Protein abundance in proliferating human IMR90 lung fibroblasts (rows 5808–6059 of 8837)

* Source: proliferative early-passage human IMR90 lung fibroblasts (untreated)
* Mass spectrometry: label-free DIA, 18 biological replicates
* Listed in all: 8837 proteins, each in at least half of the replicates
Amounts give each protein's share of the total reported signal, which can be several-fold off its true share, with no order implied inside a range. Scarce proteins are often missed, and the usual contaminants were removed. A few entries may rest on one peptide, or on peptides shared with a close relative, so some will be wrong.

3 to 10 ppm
Gene	Protein name
ABT1	Activator of basal transcription 1
ACAD8	Isobutyryl-CoA dehydrogenase, mitochondrial
ACYP2	Acylphosphatase-2
ADAM17	Disintegrin and metalloproteinase domain-containing protein 17
AFTPH	Aftiphilin
AKTIP	AKT-interacting protein
ALG13	UDP-N-acetylglucosamine transferase subunit ALG13
ANKIB1	Ankyrin repeat and IBR domain-containing protein 1
ANKRD13D	Ankyrin repeat domain-containing protein 13D
ANO1	Anoctamin-1
AP5B1	AP-5 complex subunit beta-1
AP5M1	AP-5 complex subunit mu-1
ARHGAP23	Rho GTPase-activating protein 23
ARHGAP29	Rho GTPase-activating protein 29
ARHGAP31	Rho GTPase-activating protein 31
ARL15	ADP-ribosylation factor-like protein 15
ARSD	Arylsulfatase D
ARSJ	Arylsulfatase J
ASAP3	Arf-GAP with SH3 domain, ANK repeat and PH domain-containing protein 3
ATP10D	Phospholipid-transporting ATPase VD
BET1L	BET1-like protein
BLOC1S2	Biogenesis of lysosome-related organelles complex 1 subunit 2
BOLA3	BolA-like protein 3
BRAF	Serine/threonine-protein kinase B-raf
BRD2	Bromodomain-containing protein 2
BRIP1	Fanconi anemia group J protein
BRK1	Protein BRICK1
C6orf47	Uncharacterized protein C6orf47
C7orf25	UPF0415 protein C7orf25
CACHD1	VWFA and cache domain-containing protein 1
CASP2	Caspase-2
CCDC12	Coiled-coil domain-containing protein 12
CCDC167	Coiled-coil domain-containing protein 167
CCDC97	Coiled-coil domain-containing protein 97
CCPG1	Cell cycle progression protein 1
CD99L2	CD99 antigen-like protein 2
CDC25C	M-phase inducer phosphatase 3
CDKN2C	Cyclin-dependent kinase 4 inhibitor C
CENPE	Centromere-associated protein E
CENPU	Centromere protein U
CEP192	Centrosomal protein of 192 kDa
CEP20	Centrosomal protein 20
CEP78	Centrosomal protein of 78 kDa
CEP85	Centrosomal protein of 85 kDa
CHCHD6	MICOS complex subunit MIC25
CHSY1	Chondroitin sulfate synthase 1
CIAO2A	Cytosolic iron-sulfur assembly component 2A
CIR1	Corepressor interacting with RBPJ 1
CNEP1R1	Nuclear envelope phosphatase-regulatory subunit 1
COA7	Cytochrome c oxidase assembly factor 7
COLGALT2	Procollagen galactosyltransferase 2
COQ10B	Coenzyme Q-binding protein COQ10 homolog B, mitochondrial
COQ5	2-methoxy-6-polyprenyl-1,4-benzoquinol methylase, mitochondrial
COQ8B	Atypical kinase COQ8B, mitochondrial
CST3	Cystatin-C
CTTNBP2	Cortactin-binding protein 2
CYB5R2	NADH-cytochrome b5 reductase 2
CYBA	Cytochrome b-245 light chain
DENND4B	DENN domain-containing protein 4B
DHX32	Putative pre-mRNA-splicing factor ATP-dependent RNA helicase DHX32
DHX34	Probable ATP-dependent RNA helicase DHX34
DNAJC30	DnaJ homolog subfamily C member 30, mitochondrial
DPCD	Protein DPCD
DSTYK	Dual serine/threonine and tyrosine protein kinase
DTX3L	E3 ubiquitin-protein ligase DTX3L
EEF1A2	Elongation factor 1-alpha 2
ELK3	ETS domain-containing protein Elk-3
ENTPD6	Ectonucleoside triphosphate diphosphohydrolase 6
F13A1	Coagulation factor XIII A chain
FAM107B	Protein FAM107B
FAM89B	Leucine repeat adapter protein 25
FBXW2	F-box/WD repeat-containing protein 2
FEM1B	Protein fem-1 homolog B
FERMT1	Fermitin family homolog 1
FUNDC1	FUN14 domain-containing protein 1
FURIN	Furin
FUT8	Alpha-(1,6)-fucosyltransferase
FZD1	Frizzled-1
GATAD1	GATA zinc finger domain-containing protein 1
GCA	Grancalcin
GEMIN6	Gem-associated protein 6
GID4	Glucose-induced degradation protein 4 homolog
GLE1	mRNA export factor GLE1
GMEB2	Glucocorticoid modulatory element-binding protein 2
GNB1L	Guanine nucleotide-binding protein subunit beta-like protein 1
GPR180	Integral membrane protein GPR180
GRAMD1A	Protein Aster-A
GTPBP3	5-taurinomethyluridine-[tRNA] synthase subunit GTPB3, mitochondrial
H2BK1	Histone H2B type 2-K1
HEATR6	HEAT repeat-containing protein 6
HEG1	Protein HEG homolog 1
HJURP	Holliday junction recognition protein
HMGN4	High mobility group nucleosome-binding domain-containing protein 4
HSF1	Heat shock factor protein 1
HSP90AA4P	Putative heat shock protein HSP 90-alpha A4
IFITM3	Interferon-induced transmembrane protein 3
IFT140	Intraflagellar transport protein 140 homolog
IL1RAP	Interleukin-1 receptor accessory protein
INTS2	Integrator complex subunit 2
IRF9	Interferon regulatory factor 9
ITPRIPL2	Inositol 1,4,5-trisphosphate receptor-interacting protein-like 2
KCTD21	BTB/POZ domain-containing protein KCTD21
KDM5C	Lysine-specific demethylase 5C
KDM8	Bifunctional peptidase and arginyl-hydroxylase JMJD5
KHNYN	Protein KHNYN
KIF14	Kinesin-like protein KIF14
KLC4	Kinesin light chain 4
KLHDC2	Kelch domain-containing protein 2
KLHL21	Kelch-like protein 21
KLHL42	Kelch-like protein 42
KNL1	Outer kinetochore KNL1 complex subunit KNL1
KNOP1	Lysine-rich nucleolar protein 1
LAMA1	Laminin subunit alpha-1
LAYN	Layilin
LGALS7B	
LIMK1	LIM domain kinase 1
LRCH2	Leucine-rich repeat and calponin homology domain-containing protein 2
LRIG1	Leucine-rich repeats and immunoglobulin-like domains protein 1
LRRC8D	Volume-regulated anion channel subunit LRRC8D
LTBP1	Latent-transforming growth factor beta-binding protein 1
MAGI1	Membrane-associated guanylate kinase, WW and PDZ domain-containing protein 1
MAML2	Mastermind-like protein 2
MCOLN1	Mucolipin-1
MED31	Mediator of RNA polymerase II transcription subunit 31
MGA	MAX gene-associated protein
MITD1	MIT domain-containing protein 1
MPV17L2	Mpv17-like protein 2
MRAS	Ras-related protein M-Ras
MRM1	rRNA methyltransferase 1, mitochondrial
MRS2	Magnesium transporter MRS2 homolog, mitochondrial
MSANTD2	Myb/SANT-like DNA-binding domain-containing protein 2
MTERF4	Transcription termination factor 4, mitochondrial
MTIF3	Translation initiation factor IF-3, mitochondrial
MUL1	Mitochondrial ubiquitin ligase activator of NFKB 1
MUS81	Structure-specific endonuclease subunit MUS81
MYBL1	Myb-related protein A
N4BP1	NEDD4-binding protein 1
NACAD	NAC-alpha domain-containing protein 1
NCBP2AS2	Protein NCBP2AS2
NDN	Necdin
NEO1	Neogenin
NEURL4	Neuralized-like protein 4
NFKBIA	NF-kappa-B inhibitor alpha
NID1	Nidogen-1
NLRP1	NACHT, LRR and PYD domains-containing protein 1
NLRP10	NACHT, LRR and PYD domains-containing protein 10
NME2P1	Putative nucleoside diphosphate kinase
NOL12	Nucleolar protein 12
NSL1	Kinetochore-associated protein NSL1 homolog
NT5C3B	7-methylguanosine phosphate-specific 5'-nucleotidase
NTM	Neurotrimin
NUBPL	Iron-sulfur cluster transfer protein NUBPL
PAAT	ATPase PAAT
PARP2	Poly [ADP-ribose] polymerase 2
PDSS2	All trans-polyprenyl-diphosphate synthase PDSS2
PERP	p53 apoptosis effector related to PMP-22
PEX1	Peroxisomal ATPase PEX1
PHF2	Lysine-specific demethylase PHF2
PJA2	E3 ubiquitin-protein ligase Praja-2
PKP1	Plakophilin-1
PLD1	Phospholipase D1
PMS1	PMS1 protein homolog 1
POM121	Nuclear envelope pore membrane protein POM 121
POMGNT1	Protein O-linked-mannose beta-1,2-N-acetylglucosaminyltransferase 1
PRKAR2B	cAMP-dependent protein kinase type II-beta regulatory subunit
PRKD3	Serine/threonine-protein kinase D3
PROSER1	Proline and serine-rich protein 1
PSENEN	Gamma-secretase subunit PEN-2
PSMB10	Proteasome subunit beta type-10
PUS3	tRNA pseudouridine(38/39) synthase
R3HCC1	R3H and coiled-coil domain-containing protein 1
RAC3	Ras-related C3 botulinum toxin substrate 3
RALGAPA1	Ral GTPase-activating protein subunit alpha-1
RAPGEF1	Rap guanine nucleotide exchange factor 1
RASA2	Ras GTPase-activating protein 2
RC3H1	Roquin-1
RCC1L	RCC1-like G exchanging factor-like protein
RERE	Arginine-glutamic acid dipeptide repeats protein
RGMB	Repulsive guidance molecule B
RIOK3	Serine/threonine-protein kinase RIO3
RNF170	E3 ubiquitin-protein ligase RNF170
RNPC3	RNA-binding region-containing protein 3
RPP14	Ribonuclease P protein subunit p14
RPS6KA1	Ribosomal protein S6 kinase alpha-1
RPUSD2	Pseudouridylate synthase RPUSD2
RTL8A	Retrotransposon Gag-like protein 8A
RTN2	Reticulon-2
RTTN	Rotatin
S100A4	Protein S100-A4
SBF2	Myotubularin-related protein 13
SCARF2	Scavenger receptor class F member 2
SCN9A	Sodium channel protein type 9 subunit alpha
SEMA5A	Semaphorin-5A
SENP1	Sentrin-specific protease 1
SEPHS2	Selenide, water dikinase 2
SFRP1	Secreted frizzled-related protein 1
SGK3	Serine/threonine-protein kinase Sgk3
SH2D5	SH2 domain-containing protein 5
SHROOM2	Protein Shroom2
SIRPA	Tyrosine-protein phosphatase non-receptor type substrate 1
SKP2	S-phase kinase-associated protein 2
SLC25A46	Mitochondrial outer membrane protein SLC25A46
SLC35F5	Solute carrier family 35 member F5
SLC39A13	Zinc transporter ZIP13
SLC41A3	Solute carrier family 41 member 3
SLC5A3	Sodium/myo-inositol cotransporter
SLC66A3	Solute carrier family 66 member 3
SLC7A6OS	Probable RNA polymerase II nuclear localization protein SLC7A6OS
SLC9A7	Sodium/hydrogen exchanger 7
SLMAP	Sarcolemmal membrane-associated protein
SNX14	Sorting nexin-14
SNX30	Sorting nexin-30
SP140L	Nuclear body protein SP140-like protein
SP3	Transcription factor Sp3
STK17B	Serine/threonine-protein kinase 17B
STRADA	STE20-related kinase adapter protein alpha
TBCEL	Tubulin-specific chaperone cofactor E-like protein
TENM3	Teneurin-3
TEX261	Protein TEX261
TGFBRAP1	Transforming growth factor-beta receptor-associated protein 1
TIMM8B	Mitochondrial import inner membrane translocase subunit Tim8 B
TMEM119	Transmembrane protein 119
TMEM184B	Transmembrane protein 184B
TMEM44	Transmembrane protein 44
TMUB2	Transmembrane and ubiquitin-like domain-containing protein 2
TNFSF4	Tumor necrosis factor ligand superfamily member 4
TOR3A	Torsin-3A
TRAPPC9	Trafficking protein particle complex subunit 9
TRNAU1AP	tRNA selenocysteine 1-associated protein 1
TRO	Trophinin
TTC14	Tetratricopeptide repeat protein 14
TTC26	
TTC39B	Tetratricopeptide repeat protein 39B
TYW5	tRNA wybutosine-synthesizing protein 5
ULK3	Serine/threonine-protein kinase ULK3
UQCC4	Ubiquinol-cytochrome c reductase complex assembly factor 4
USP3	Ubiquitin carboxyl-terminal hydrolase 3
USP40	Ubiquitin carboxyl-terminal hydrolase 40
UST	Uronyl 2-sulfotransferase
UVRAG	UV radiation resistance-associated gene protein
VPS13B	Intermembrane lipid transfer protein VPS13B
VPS72	Vacuolar protein sorting-associated protein 72 homolog
WBP4	WW domain-binding protein 4
WDR62	WD repeat-containing protein 62
WDR81	WD repeat-containing protein 81
WDR91	WD repeat-containing protein 91
WDTC1	WD and tetratricopeptide repeats protein 1
WNK4	Serine/threonine-protein kinase WNK4
YIPF1	Protein YIPF1
YY1	Transcriptional repressor protein YY1
ZBTB21	Zinc finger and BTB domain-containing protein 21
ZNF22	Zinc finger protein 22